**Homo sapiens SRRT – Serrate RNA effector molecule homolog (entries 1 to 252 of 1011)**

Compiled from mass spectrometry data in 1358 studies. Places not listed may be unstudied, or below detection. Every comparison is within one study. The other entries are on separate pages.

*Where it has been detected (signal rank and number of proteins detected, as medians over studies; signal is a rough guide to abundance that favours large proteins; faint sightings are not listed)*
cytotrophoblast progenitor cells | no. 66 of 2900 (1 study)
iPSC-derived neural stem cells (Homo sapiens with Zika virus) | no. 51 of 1500 (1 study)
iPSC-derived neural stem cells | no. 70 of 1500 (1 study)
KM12L4a cells | no. 150 of 5600 (1 study)
JJN-3 cells | no. 190 of 8400 (1 study)
fibroblasts (Homo sapiens with Human betaherpesvirus 5) | no. 170 of 6900 (1 study)
NCI-H929 cells | no. 200 of 8500 (1 study)
iPSC-derived retinal pigment epithelium | no. 190 of 7600 (1 study)
iPSC-derived neural cells | no. 200 of 8300 (1 study)
Merkel cell carcinoma xenograft tumor (Homo sapiens with Mus musculus) | no. 230 of 11000 (1 study)
GSC456 glioblastoma stem cells | no. 210 of 7000 (1 study)
NALM-6 cells | no. 230 of 8100 (1 study)
CHME3 cells | no. 160 of 3800 (1 study)
embryoid bodies | no. 230 of 7200 (1 study)
HLE-B3 cells | no. 190 of 4600 (1 study)
RD cells (Homo sapiens with Enterovirus A71) | no. 140 of 2600 (1 study)
iPSC-derived neuronal cells | no. 250 of 7600 (1 study)
RC-K8 cells | no. 270 of 7800 (1 study)
Hep3B2.1-7 cells | no. 260 of 6600 (1 study)
OCI-Ly1 cells | no. 280 of 7900 (1 study)
U1 cells (Homo sapiens with Human immunodeficiency virus 1) | no. 270 of 6400 (1 study)
ovarian clear cell carcinoma cells | no. 270 of 6100 (1 study)
SNU-C5 cells (Homo sapiens with Escherichia coli) | no. 340 of 9100 (1 study)
osteosarcoma cells | no. 300 of 7100 (1 study)
cancer cell lines | no. 300 of 6900 (2 studies, 260 to 340)
1BR3-hTERT cells | no. 310 of 7400 (1 study)
MEL202 R625G-DEG cells | no. 320 of 7900 (1 study)
MCF7 and T47D cells | no. 310 of 7400 (1 study)
SNU-C5 cells | no. 330 of 8000 (1 study)
pericytes (Homo sapiens with Severe acute respiratory syndrome coronavirus 2) | no. 300 of 6500 (1 study)
TEX cells | no. 310 of 6800 (1 study)
PLB-985 cells | no. 290 of 5900 (1 study)
B cells | no. 200 of 2900 (3 studies, 180 to 1400)
iPSC-derived neural stem cells (Homo sapiens with Dengue virus) | no. 150 of 1500 (1 study)
1321N1 cells | no. 400 of 11000 (1 study)
A549 cells (Homo sapiens with Simian adenovirus Y25 with Severe acute respiratory syndrome coronavirus 2) | no. 310 of 6400 (1 study)
N/TERT-1 keratinocytes | no. 320 of 6900 (1 study)
VCaP cells | no. 310 of 6300 (2 studies, 200 to 410)
MOLT-4 cells | no. 300 of 5600 (2 studies, 220 to 370)
giant cell tumor of bone cells | no. 340 of 7000 (1 study)
MDA-MB-231-LM2 cells | no. 300 of 5600 (1 study)
SCC13 cells | no. 270 of 4400 (1 study)
pericytes (Homo sapiens with Human immunodeficiency virus 1 with Severe acute respiratory syndrome coronavirus 2) | no. 330 of 6500 (1 study)
HK-2 cells (Homo sapiens with Severe acute respiratory syndrome coronavirus 2) | no. 270 of 4300 (1 study)
peripheral blood mononuclear cells | no. 320 of 5900 (5 studies, 140 to 1500)
T2 cells | no. 290 of 4700 (1 study)
LM2 cells | no. 360 of 7400 (1 study)
MDA-MB-435 cells | no. 190 of 2000 (1 study)
NCI-H1568 cells | no. 360 of 7200 (1 study)
fibroblasts (Homo sapiens with Murine respirovirus) | no. 370 of 7300 (1 study)
KBM-7 cells | no. 380 of 7500 (1 study)
MM6 cells | no. 330 of 5900 (1 study)
Mono-Mac-6 cells | no. 340 of 6000 (1 study)
UT-7 cells | no. 340 of 5900 (1 study)
cultured breast cell line | no. 380 of 6900 (1 study)
astrocytes (Homo sapiens with Human immunodeficiency virus 1 with Severe acute respiratory syndrome coronavirus 2) | no. 350 of 5600 (1 study)
HEL92.1.7 cells | no. 360 of 5800 (1 study)
293T cells (Homo sapiens with Severe acute respiratory syndrome coronavirus 2) | no. 420 of 7600 (1 study)
ME-1 cells | no. 360 of 5800 (1 study)
renal proximal tubular epithelial cells (Homo sapiens with BK polyomavirus) | no. 420 of 7500 (1 study)
renal proximal tubular epithelial cells | no. 420 of 7500 (1 study)
TIG-3 cells | no. 400 of 6700 (1 study)
KYSE-270 cells | no. 450 of 8300 (1 study)
naive pluripotent stem cells | no. 330 of 4300 (1 study)
HFFF-TERT fibroblasts (Homo sapiens with Human betaherpesvirus 5) | no. 420 of 7000 (2 studies, 280 to 560)
SW480 and SW620 cells | no. 310 of 3700 (1 study)
Kasumi-1 cells | no. 360 of 5000 (2 studies, 320 to 400)
Huh7 cells (Homo sapiens with Severe acute respiratory syndrome coronavirus 2) | no. 390 of 5900 (2 studies, 370 to 410)
MRC-5 cells (Homo sapiens with Simian adenovirus Y25 with Severe acute respiratory syndrome coronavirus 2) | no. 390 of 5900 (1 study)
urothelial cells | no. 450 of 7500 (1 study)
SIG-M5 cells | no. 400 of 5800 (1 study)
lymphoma cell lines | no. 500 of 9100 (1 study)
OCI-AML2 cells | no. 410 of 6100 (1 study)
SD-1 cells | no. 400 of 5700 (1 study)
mammary epithelial and breast cancer cell lines | no. 350 of 4300 (1 study)
urothelial cells (Homo sapiens with BK polyomavirus) | no. 460 of 7500 (1 study)
MD55A3 cells | no. 470 of 7700 (1 study)
acute myeloid leukemia cells | no. 350 of 4300 (1 study)
HBLAK cells | no. 260 of 2400 (1 study)
cervical squamous cell carcinoma cells | no. 430 of 6300 (1 study)
SET-2 cells | no. 420 of 5900 (1 study)
Ewing sarcoma xenograft tumors (Homo sapiens with Mus musculus) | no. 410 of 5600 (1 study)
AC16 cells (Homo sapiens with Severe acute respiratory syndrome coronavirus 2) | no. 360 of 4400 (1 study)
Ewing sarcoma cells | no. 470 of 7300 (1 study)
U937 cells | no. 400 of 5400 (6 studies, 270 to 2000)
EOL-1 cells | no. 420 of 5900 (1 study)
JeKo-1 cells | no. 410 of 5500 (1 study)
T-ALL cells | no. 380 of 4800 (2 studies, 360 to 410)
fibroblasts (Homo sapiens with human cytomegalovirus) | no. 450 of 6600 (1 study)
BT-474 cells | no. 420 of 5800 (4 studies, 300 to 1000)
cultured cancer cells | no. 510 of 8300 (1 study)
RS4;11 cells | no. 440 of 5800 (1 study)
SNU-423 cells | no. 470 of 6600 (1 study)
naive B cells | no. 330 of 3300 (2 studies, 170 to 500)
SK-N-BE(2) cells (Homo sapiens with Human alphaherpesvirus 3) | no. 440 of 5600 (1 study)
VL-17A cells | no. 460 of 6100 (1 study)
ML-2 cells | no. 450 of 5800 (1 study)
pancreatic neuroendocrine neoplasm | no. 490 of 7000 (1 study)
KMS-34 cells | no. 400 of 4700 (1 study)
OMM2.3 cells | no. 340 of 3300 (1 study)
astrocytes (Homo sapiens with Severe acute respiratory syndrome coronavirus 2) | no. 450 of 5600 (1 study)
gastric cancer cell lines | no. 520 of 7500 (1 study)
OCI-AML5 cells | no. 460 of 5900 (1 study)
SU.86.86 cells | no. 540 of 7900 (1 study)
peripheral blood leukemia cells | no. 460 of 5600 (3 studies, 440 to 530)
HFFF2 cells (Homo sapiens with Human betaherpesvirus 5) | no. 500 of 6800 (1 study)
BT-549 cells | no. 470 of 5900 (4 studies, 360 to 1300)
embryonic stem cells | no. 510 of 7100 (6 studies, 320 to 1400)
A549-ACE2 cells (Homo sapiens with Severe acute respiratory syndrome coronavirus 2) | no. 460 of 5700 (3 studies, 330 to 810)
Huh7 cells (Homo sapiens with SARS coronavirus) | no. 490 of 6500 (1 study)
KG-1 cells | no. 480 of 6000 (1 study)
CD4+CCR6+ T cells | no. 430 of 5000 (1 study)
CHP-212 cells | no. 270 of 1900 (1 study)
SUM159PT cells | no. 460 of 5600 (5 studies, 280 to 1400)
GP2d cells | no. 490 of 6200 (1 study)
SK-N-SH cells (Homo sapiens with Severe acute respiratory syndrome coronavirus 2) | no. 420 of 4600 (1 study)
RPMI-8226 cells | no. 430 of 4900 (3 studies, 300 to 1300)
Flp-In T-REx 293 cells | no. 570 of 8300 (1 study)
C-28/I2 cells | no. 390 of 3800 (1 study)
peripheral blood AML blasts | no. 470 of 5500 (1 study)
medulloblastoma | no. 560 of 7700 (2 studies, 490 to 620)
pleura | no. 470 of 5500 (1 study)
CD34+ hematopoietic stem/progenitor cells | no. 530 of 7000 (1 study)
AML cells | no. 490 of 5800 (4 studies, 360 to 950)
KG-1a cells | no. 500 of 6000 (1 study)
A549-ACE2 cells | no. 490 of 5700 (3 studies, 340 to 810)
451Lu cells | no. 410 of 4000 (1 study)
Huh7 cells (Homo sapiens with MERS coronavirus) | no. 540 of 6900 (1 study)
LS180 cells | no. 680 of 11000 (1 study)
Caco-2 cells | no. 470 of 5200 (5 studies, 460 to 670)
PL-21 cells | no. 500 of 5700 (1 study)
SW1990 cells | no. 560 of 7000 (1 study)
stem cell-derived islets | no. 460 of 4700 (1 study)
ventricular zone | no. 340 of 2600 (1 study)
HaCaT cells (Homo sapiens with Human alphaherpesvirus 1) | no. 510 of 5800 (1 study)
SKM-1 cells | no. 520 of 6000 (1 study)
SF188 cells | no. 360 of 2800 (1 study)
Caco-2 cells (Homo sapiens with Severe acute respiratory syndrome coronavirus 2) | no. 480 of 5100 (4 studies, 360 to 570)
NB4 cells | no. 470 of 4900 (2 studies, 380 to 570)
UM-UC-3 cells | no. 440 of 4100 (2 studies, 370 to 500)
chronic lymphocytic leukemia cells | no. 420 of 3800 (3 studies, 240 to 580)
pericytes | no. 550 of 6500 (1 study)
neural progenitor cells | no. 520 of 5700 (5 studies, 480 to 760)
hESC-derived organoids | no. 580 of 7200 (1 study)
SK-MEL-28 cells | no. 580 of 7000 (2 studies, 570 to 600)
HSMM-C3 cells | no. 450 of 4100 (1 study)
NB1 cells | no. 640 of 8300 (2 studies, 410 to 870)
medulloblastoma tumor | no. 640 of 8300 (1 study)
OPM-2 cells | no. 630 of 8100 (1 study)
RH36 cells | no. 460 of 4300 (1 study)
cortical plate | no. 360 of 2600 (1 study)
neural stem cell spheroids | no. 360 of 2600 (1 study)
D283 Med cells | no. 690 of 9600 (1 study)
HEL cells | no. 530 of 5500 (1 study)
EBC-1 cells | no. 510 of 5000 (2 studies, 260 to 750)
HAP1 cells | no. 600 of 7000 (12 studies, middle half 420 to 810)
MAST109 cells | no. 670 of 8700 (1 study)
LP-1 cells | no. 650 of 8100 (1 study)
neurons | no. 550 of 5800 (1 study)
THP-1 cells (Homo sapiens with Semliki Forest virus) | no. 510 of 4900 (1 study)
tumor | no. 570 of 6200 (1 study)
BPH1 cells | no. 290 of 1600 (1 study)
retinal pigment epithelium | no. 610 of 7100 (1 study)
stem cell-derived cerebral organoids | no. 540 of 5600 (1 study)
double-positive cells | no. 560 of 5800 (1 study)
naive T cells | no. 540 of 5400 (1 study)
LNCaP-abl cells | no. 320 of 1900 (1 study)
iPSC-derived astrocytes (Homo sapiens with JC polyomavirus) | no. 640 of 7600 (1 study)
WM239A cells | no. 620 of 7200 (1 study)
RKO cells | no. 530 of 5200 (9 studies, middle half 520 to 620)
A549 cells (Homo sapiens with Human adenovirus C serotype 5) | no. 560 of 5600 (1 study)
bladder cancer cell lines | no. 520 of 4900 (1 study)
Hs 578T cells | no. 560 of 5600 (2 studies, 470 to 650)
kidney tubular epithelial cells | no. 720 of 9200 (1 study)
Mast97 cells | no. 700 of 8700 (1 study)
ERα-CALUX cells | no. 520 of 4700 (1 study)
KM12 cells | no. 560 of 5500 (2 studies, 210 to 910)
proximal tubular epithelial cells | no. 600 of 6400 (1 study)
K029A cells | no. 620 of 6600 (1 study)
HFFF-TERT fibroblasts (Homo sapiens with human cytomegalovirus) | no. 580 of 5800 (1 study)
293T cells | no. 560 of 5400 (2 studies, 410 to 720)
thymus | no. 430 of 3100 (1 study)
DAOY cells | no. 590 of 5900 (2 studies, 470 to 720)
mesangial cells | no. 640 of 6800 (1 study)
Expi293F cells | no. 450 of 3400 (1 study)
iPSC-derived cardiac cells | no. 640 of 6800 (1 study)
UPMD2 cells | no. 440 of 3200 (1 study)
SH-SY5Y cells | no. 660 of 7100 (16 studies, middle half 530 to 840)
H9 embryonic stem cells | no. 530 of 4600 (1 study)
RD cells | no. 700 of 7700 (2 studies, 530 to 860)
COR-L24 cells | no. 730 of 8500 (1 study)
low-grade serous ovarian carcinoma cell lines | no. 590 of 5500 (1 study)
NCM460 cells | no. 290 of 1300 (1 study)
LOUCY cells | no. 480 of 3600 (1 study)
Jurkat cells | no. 610 of 5900 (18 studies, middle half 410 to 760)
Huh7 xenograft tumor (Homo sapiens with Mus musculus) | no. 530 of 4400 (1 study)
skin tumor | no. 640 of 6500 (1 study)
A549-hACE2 cells (Homo sapiens with Severe acute respiratory syndrome coronavirus 2) | no. 660 of 6700 (1 study)
iPS cells | no. 460 of 3400 (5 studies, 100 to 800)
22Rv1 cells | no. 570 of 5100 (9 studies, middle half 440 to 610)
lymphoblastoid cells | no. 480 of 3600 (2 studies, 320 to 640)
SeAx cells | no. 470 of 3500 (1 study)
LUHMES cells | no. 560 of 4700 (2 studies, 270 to 840)
pluripotent stem cell-derived neurons | no. 520 of 4100 (1 study)
iPSC-derived myoblasts | no. 620 of 5700 (1 study)
telencephalic organoids | no. 630 of 5900 (1 study)
OCI-AML3 cells | no. 580 of 5100 (2 studies, 370 to 790)
SW480 cells | no. 660 of 6500 (9 studies, middle half 390 to 760)
GAMG cells | no. 680 of 7000 (2 studies, 560 to 810)
SW48 cells | no. 480 of 3400 (1 study)
CD34+ bone marrow cells | no. 520 of 4100 (1 study)
memory T cells | no. 610 of 5500 (1 study)
A549-hACE2 cells | no. 680 of 6700 (1 study)
induced pluripotent stem cells | no. 690 of 7000 (20 studies, middle half 470 to 920)
MDA-MB-468 cells | no. 620 of 5600 (5 studies, 370 to 770)
H460 cells | no. 580 of 4800 (2 studies, 550 to 600)
HEK293 Flp-In cells | no. 770 of 8400 (1 study)
diffuse intrinsic pontine glioma cells | no. 430 of 2600 (1 study)
MM.1S cells | no. 640 of 5600 (8 studies, middle half 410 to 810)
SW1463 cells | no. 790 of 8600 (1 study)
ALL-SIL cells | no. 490 of 3300 (1 study)
KM12SM cells | no. 700 of 6700 (1 study)
T-REx-293 cells | no. 720 of 7100 (2 studies, 620 to 820)
KM12C cells | no. 700 of 6800 (1 study)
HPB-ALL cells | no. 490 of 3200 (1 study)
THP-1 cells | no. 570 of 4400 (19 studies, middle half 420 to 870)
92-1 cells | no. 470 of 2900 (1 study)
AGS cells | no. 630 of 5300 (3 studies, 520 to 920)
neural stem cells | no. 790 of 8400 (2 studies, 590 to 990)
HMy2.C1R cells | no. 760 of 7700 (1 study)
OV231 cells | no. 730 of 7200 (1 study)
3D intestinal model (Homo sapiens with Entamoeba histolytica) | no. 310 of 1200 (1 study)
BeWo b30 cells | no. 560 of 4000 (1 study)
OECM-1 cells | no. 720 of 6700 (1 study)
KCNR cells | no. 820 of 8700 (1 study)
Flp-In 293 cells | no. 770 of 7700 (1 study)
HepAD38 cells | no. 580 of 4400 (1 study)
breast cell lines | no. 430 of 2300 (1 study)
LM3 cells | no. 640 of 5300 (1 study)
HT-1080 cells | no. 630 of 5000 (5 studies, 530 to 1900)
SW620 cells | no. 630 of 5000 (6 studies, 410 to 960)
HL-60 cells | no. 600 of 4600 (6 studies, 180 to 3100)
induced neurons | no. 680 of 5900 (5 studies, 64 to 860)
NCI-H660 cells | no. 870 of 9500 (1 study)
SiHa cells (Homo sapiens with Human papillomavirus type 16) | no. 560 of 3900 (1 study)
trophectoderm-like cells | no. 830 of 8600 (1 study)
OV81.2 cells | no. 760 of 7200 (1 study)
HFFF-TERT fibroblasts | no. 750 of 6900 (2 studies, 330 to 1200)
Ramos cells | no. 600 of 4500 (5 studies, 560 to 850)
cortical organoids | no. 630 of 4800 (5 studies, 540 to 870)
SK-N-SH cells (Homo sapiens with Japanese encephalitis virus) | no. 520 of 3200 (1 study)
BxPC-3 cells | no. 530 of 3300 (3 studies, 530 to 740)